== Positive-mode serum metabolites of anti-PD-1-treated mice on a low-fibre purified diet versus grain-based chow ==

Female C57BL/6J mice bearing subcutaneous B16-OVA melanomas received anti-PD-1 and were fed either grain-based chow or a refined low-cellulose purified diet without inulin. The two diets differ in fibre but also in protein and fat sources, micronutrients and plant secondary metabolites. Serum was analysed by HILIC LC-MS in positive ion mode.

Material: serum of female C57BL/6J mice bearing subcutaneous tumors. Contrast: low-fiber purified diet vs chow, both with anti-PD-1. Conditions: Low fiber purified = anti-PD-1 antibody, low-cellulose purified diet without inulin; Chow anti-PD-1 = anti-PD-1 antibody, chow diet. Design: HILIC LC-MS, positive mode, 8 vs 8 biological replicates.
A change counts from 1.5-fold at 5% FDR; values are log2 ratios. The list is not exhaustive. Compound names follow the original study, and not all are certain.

Of 247 compounds tested, 40 were higher and 37 lower in “Low fiber purified” than in “Chow anti-PD-1”.

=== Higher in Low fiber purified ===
N-Methylisoleucine: +3.7, 8/8 agree; LPE 22:5: +2.8, 8/8 agree; LPC 22:4: +2.2, 8/8 agree; LPC 22:5: +1.9, 8/8 agree; CAR 16:1: +1.4, 8/8 agree; PC 30:1: +1.3, 8/8 agree; PC 18:1/20:4: +1.2, 8/8 agree; PC 16:0/16:1: +1.2, 8/8 agree; PC 20:4_18:0: +1.2, 8/8 agree; PC 20:4_16:0: +1.1, 8/8 agree; SM 18:1;O2/14:0: +1.1, 7/8 agree; CAR 17:0: +1.1, 7/8 agree; PC 20:4_20:0: +1.0, 8/8 agree; PC 22:6_20:3: +1.0, 8/8 agree; LPC 20:4: +1.0, 7/8 agree.
CAR 18:1: +1.0, 8/8 agree; PE 20:4_19:0: +1.0, 8/8 agree; CAR 16:0;OH: +0.9, 8/8 agree; PC 16:0/20:4: +0.8, 8/8 agree; PE P-18:0/20:4: +0.8, 8/8 agree; CAR 18:0;O: +0.8, 8/8 agree; PC P-38:4: +0.8, 8/8 agree; CAR 6:0: +0.8, 8/8 agree; DG 38:5: +0.8, 7/8 agree; CAR 18:1;OH: +0.7, 8/8 agree; PC 16:0/14:0: +0.7, 8/8 agree; PC P-38:3: +0.7, 8/8 agree; CAR 12:0: +0.7, 8/8 agree; CAR 10:1: +0.7, 8/8 agree; Homocitrulline: +0.7, 8/8 agree.
CAR 16:0: +0.7, 8/8 agree; LPC 18:1: +0.7, 8/8 agree; PC 18:3_16:1: +0.7, 8/8 agree; LPC 16:1: +0.6, 6/8 agree; CAR 16:1;O: +0.6, 8/8 agree; 7-Ketocholesterol: +0.6, 7/8 agree; LPE 20:4: +0.6, 8/8 agree; PC 16:0/16:0: +0.6, 8/8 agree; CAR 10:0: +0.6, 8/8 agree; CAR 14:0: +0.6, 8/8 agree.

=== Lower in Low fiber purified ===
Proline betaine: -6.6, 8/8 agree; N-Acetylvaline: -6.3, 8/8 agree; DG 40:8: -3.1, 8/8 agree; DG 40:7: -2.6, 6/6 agree; Phenylalanine: -2.4, 8/8 agree; LPE 18:3: -2.0, 8/8 agree; N-Acetylhistamine: -1.7, 8/8 agree; PC 20:5_16:0: -1.7, 8/8 agree; DG 36:5: -1.5, 8/8 agree; N-Palmitoyltyrosine: -1.4, 7/8 agree; Pyroglutamine: -1.4, 8/8 agree.
PE 16:0/20:5: -1.3, 8/8 agree; Ribothymidine: -1.1, 8/8 agree; CAR 10:2: -1.0, 8/8 agree; PC 17:0/22:6: -1.0, 8/8 agree; PC 18:2_17:1: -1.0, 8/8 agree; CAR 3:1: -0.9, 8/8 agree; PE 42:7: -0.9, 8/8 agree; Ornithine: -0.9, 8/8 agree; CAR 3:0: -0.9, 8/8 agree; DG 36:4: -0.9, 7/8 agree; PC 18:2_15:0: -0.9, 8/8 agree.
Trimethylhistidine: -0.8, 8/8 agree; Riboflavin: -0.8, 8/8 agree; N-Monomethylarginine: -0.8, 8/8 agree; N-Acetyllysine: -0.8, 8/8 agree; N-Acetylarginine: -0.8, 8/8 agree; Leucyl-Glycine: -0.7, 8/8 agree; PC 17:0/18:2: -0.7, 8/8 agree; Acetylcholine: -0.7, 7/8 agree; gamma-Butyrobetaine: -0.7, 7/8 agree; 4-Guanidinobutanoic acid: -0.7, 7/8 agree; PE P-18:1/22:6: -0.7, 8/8 agree.
PC P-36:2: -0.6, 8/8 agree; Diaminopimelic acid: -0.6, 8/8 agree; PC 22:6_19:0: -0.6, 7/8 agree; Val-Val: -0.6, 8/8 agree.

Proline betaine, a plant-derived betaine, falls about a hundredfold on the purified diet, and N-acetylvaline, phenylalanine and lipids carrying EPA (PC 20:5_16:0, PE 16:0/20:5) are also lower. Arachidonate-containing phosphatidylcholines, lysophospholipids with 20- and 22-carbon polyunsaturated chains and several long-chain acylcarnitines are higher. Mice on high-cellulose and inulin purified diets show the same pattern, so it tracks purified versus grain-based diet rather than fibre.